== Clostridioides difficile 3-dehydroquinate dehydratase (aroD) ==

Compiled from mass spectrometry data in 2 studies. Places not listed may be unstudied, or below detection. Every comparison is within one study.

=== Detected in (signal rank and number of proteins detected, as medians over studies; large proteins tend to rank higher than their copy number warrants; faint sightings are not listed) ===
- spores; rank 350 of 1100 (1 study)
- cultured cells (Clostridioides difficile with Agathobacter rectalis); rank 890 of 1700 (1 study)
- cultured cells; rank 1200 of 1900 (1 study)

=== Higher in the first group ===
- Clostridioides difficile 630 grown anaerobically in mGAM medium | co-culture with Agathobacter rectalis vs mono-culture | 1.6× (n=4)